**KDM2A (Lysine demethylase 2A), Sus scrofa**

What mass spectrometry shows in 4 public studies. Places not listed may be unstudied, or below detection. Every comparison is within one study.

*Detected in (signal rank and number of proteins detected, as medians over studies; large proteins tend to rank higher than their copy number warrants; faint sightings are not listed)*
* pancreas	rank 1100 of 6000 (1 study)
* endometrium	rank 3400 of 5100 (1 study)
* pancreatic ductal organoids	rank 4700 of 8300 (1 study)
* anterior pituitary cells	rank 4400 of 6400 (1 study)